# Metabolites in mouse macrophages derived from transplanted control hematopoietic stem cells (LC-MS, positive mode)

Long-term hematopoietic stem cells from control donor mice were transplanted into recipient mice. Bone marrow of the recipients was differentiated into macrophages with M-CSF, and the study protocol describes stimulation with immune complexes for the final six hours of culture. Extracts were analysed by untargeted LC-MS in positive mode.

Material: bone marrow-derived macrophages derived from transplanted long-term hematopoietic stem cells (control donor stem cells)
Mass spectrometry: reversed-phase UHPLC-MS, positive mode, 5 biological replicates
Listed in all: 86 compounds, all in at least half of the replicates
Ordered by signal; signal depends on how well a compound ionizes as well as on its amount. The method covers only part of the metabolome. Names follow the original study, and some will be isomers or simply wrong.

| compound | detected in |
| --- | --- |
| Creatine | 5/5 |
| Leucine or Isoleucine | 5/5 |
| Glutamine | 5/5 |
| Valine | 5/5 |
| 5-Oxoproline | 5/5 |
| Glutathione | 5/5 |
| Glutamic acid | 5/5 |
| Taurine | 5/5 |
| Tyrosine | 5/5 |
| Carnitine | 5/5 |
| Phosphate | 5/5 |
| Proline | 5/5 |
| Phenylalanine | 5/5 |
| Threonine | 5/5 |
| Methionine | 5/5 |
| Alanine | 5/5 |
| Arginine | 5/5 |
| Aspartic acid | 5/5 |
| Lysine | 5/5 |
| Phosphocreatine | 5/5 |
| Acetylcholine | 5/5 |
| Tryptophan | 5/5 |
| AMP | 5/5 |
| 5,6-Dihydrothymine | 5/5 |
| Serine | 5/5 |
| Nicotinamide | 5/5 |
| CAR 2:0 | 5/5 |
| Histidine | 5/5 |
| 5-Hydroxyisouric acid | 5/5 |
| Creatinine | 5/5 |
| Glycine | 5/5 |
| Dimethylglycine | 5/5 |
| Hypotaurine | 5/5 |
| Hypoxanthine | 5/5 |
| Asparagine | 5/5 |
| Sphingosine | 5/5 |
| Picolinic acid | 5/5 |
| Cystine | 5/5 |
| NAD+ | 5/5 |
| CAR 16:0 | 5/5 |
| Guanidoacetic acid | 5/5 |
| gamma-Glutamylalanine | 5/5 |
| Adenine | 5/5 |
| CAR 3:0 | 5/5 |
| Cysteinylglycine | 5/5 |
| Cytosine | 5/5 |
| Pantothenic acid | 5/5 |
| Indole | 5/5 |
| Indole-3-acetic acid | 5/5 |
| Adenosine | 5/5 |
| Guanine | 5/5 |
| Ornithine | 5/5 |
| Citrulline | 5/5 |
| S-Glutathionylcysteine | 5/5 |
| Spermidine | 5/5 |
| Folic acid | 5/5 |
| CAR 4:0 | 5/5 |
| Indoxyl | 5/5 |
| trans-4-Hydroxyproline | 5/5 |
| Phosphoserine | 5/5 |
| CAR 18:1 | 5/5 |
| 8-Methoxykynurenic acid | 5/5 |
| CAR 14:0 | 5/5 |
| Carnosine | 5/5 |
| Allantoic acid | 5/5 |
| CAR 6:0 | 5/5 |
| gamma-Glutamyl-gamma-aminobutyric acid | 5/5 |
| Pyridoxal | 5/5 |
| Putrescine | 5/5 |
| CAR 5:1 | 5/5 |
| Spermine | 5/5 |
| Methionine sulfoxide | 5/5 |
| gamma-Glutamylputrescine | 5/5 |
| S-Adenosylmethionine | 5/5 |
| Pantetheine 4'-phosphate | 5/5 |
| 4-Acetamidobutanoic acid | 5/5 |
| dAMP | 5/5 |
| 2',3'-Cyclic CMP | 5/5 |
| CAR 8:0 | 5/5 |
| CAR 8:1 | 5/5 |
| gamma-Oxalocrotonic acid | 5/5 |
| Hydroxyisovalerylcarnitine | 5/5 |
| CAR 10:1 | 5/5 |
| CAR 16:1 | 5/5 |
| CAR 14:1 | 4/5 |
| CAR 12:1 | 5/5 |

Creatine is by far the most prominent, followed by leucine/isoleucine, glutamine, valine, 5-oxoproline and glutathione. Glutamine and other amino acids are supplied in the culture medium, so their intracellular levels partly reflect uptake.